Human HEK293T proteins co-purifying with rabies virus SAD strain phosphoprotein P carrying the S179P substitution

Rabies virus phosphoprotein P helps the viral polymerase and also counteracts the host interferon response. In this experiment, SAD strain P with serine 179 replaced by proline was expressed in human HEK293T kidney-derived cells and pulled down. The pulled-down proteins were compared with a negative-control pull-down to identify host partners of the mutant protein.

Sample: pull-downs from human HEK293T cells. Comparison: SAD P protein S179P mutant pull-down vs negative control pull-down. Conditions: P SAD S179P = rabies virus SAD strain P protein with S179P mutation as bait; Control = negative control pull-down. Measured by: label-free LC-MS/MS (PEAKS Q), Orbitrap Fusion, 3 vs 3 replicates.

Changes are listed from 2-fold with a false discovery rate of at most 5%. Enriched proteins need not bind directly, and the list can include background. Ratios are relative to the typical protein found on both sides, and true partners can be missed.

Of 1049 proteins tested, 30 were enriched.

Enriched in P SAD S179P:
- DYNLL1 Dynein light chain 1, cytoplasmic | 94-fold, 3/3 agree, q=0.004
- RAB13 Ras-related protein Rab-13 | 22-fold, 3/3 agree, q=0.01
- MOGS Mannosyl-oligosaccharide glucosidase | 13-fold, 3/3 agree, q=0.005
- HSPA1B Heat shock 70 kDa protein 1B | 12-fold, 3/3 agree, q=0.001
- RAB11B Ras-related protein Rab-11B | 11-fold, 3/3 agree, q=0.005
- STAT1 Signal transducer and activator of transcription 1-alpha/beta | 9.4-fold, 3/3 agree, q=0.004
- RAP1BL Ras-related protein Rap-1b-like protein | 6.9-fold, 3/3 agree, q=0.008
- RAB7A Ras-related protein Rab-7a | 5.8-fold, 3/3 agree, q=0.03
- RAE1 mRNA export factor RAE1 | 5.7-fold, 3/3 agree, q=0.004
- RHOA Transforming protein RhoA | 5.4-fold, 3/3 agree, q=0.05
- HSPA2 Heat shock-related 70 kDa protein 2 | 5-fold, 3/3 agree, q=0.004
- NRAS GTPase NRas | 5-fold, 3/3 agree, q=0.005
- HSPA8 Heat shock cognate 71 kDa protein | 4.7-fold, 3/3 agree, q=0.005
- RIGI Antiviral innate immune response receptor RIG-I | 4.5-fold, 3/3 agree, q=0.04
- HRAS GTPase HRas | 4.1-fold, 3/3 agree, q=0.005
- HSPH1 Heat shock protein 105 kDa | 3.9-fold, 3/3 agree, q=0.004
- HSPA4 Heat shock 70 kDa protein 4 | 3.9-fold, 3/3 agree, q=0.005
- TCEA1 Transcription elongation factor A protein 1 | 3.6-fold, 3/3 agree, q=0.008
- KRAS GTPase KRas | 3.4-fold, 3/3 agree, q=0.01
- PDCD2L Programmed cell death protein 2-like | 3.1-fold, 3/3 agree, q=0.03
- RNH1 Ribonuclease inhibitor | 2.9-fold, 3/3 agree, q=0.01
- RBM22 Pre-mRNA-splicing factor RBM22 | 2.8-fold, 3/3 agree, q=0.01
- DDX18 ATP-dependent RNA helicase DDX18 | 2.7-fold, 3/3 agree, q=0.03
- SMAP Small acidic protein | 2.6-fold, 3/3 agree, q=0.01
- HMGB2 High mobility group protein B2 | 2.5-fold, 3/3 agree, q=0.004
- ELOC Elongin-C | 2.5-fold, 3/3 agree, q=0.04
- FAM76A Protein FAM76A | 2.4-fold, 3/3 agree, q=0.02
- NUCKS1 Nuclear ubiquitous casein and cyclin-dependent kinase substrate 1 | 2.3-fold, 3/3 agree, q=0.04

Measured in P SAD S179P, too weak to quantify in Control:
- STAT2 Signal transducer and activator of transcription 2 | 3/3 replicates
- USP47 Ubiquitin carboxyl-terminal hydrolase 47 | 3/3 replicates

STAT1 is strongly enriched and STAT2 was detected only with the bait. This fits the known ability of rabies P to bind STAT proteins and block interferon signalling. DYNLL1 (LC8), a classic P partner, is also enriched, along with RIG-I, several HSP70-family chaperones and many small Ras/Rab/Rho GTPases; the chaperones may reflect binding to the overexpressed protein rather than a specific interaction.